== FGR – Tyrosine-protein kinase in Sus scrofa ==

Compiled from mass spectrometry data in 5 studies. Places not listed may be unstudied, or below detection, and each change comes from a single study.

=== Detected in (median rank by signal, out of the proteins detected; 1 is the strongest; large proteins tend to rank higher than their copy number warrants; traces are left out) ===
- airway leukocytes; #1300 of 2400 (1 study)
- lung lower lobe; #1500 of 3200 (1 study)
- lung; #1800 of 4600 (1 study)
- lung; #2600 of 6100 (1 study)
- duodenum; #2200 of 3500 (1 study)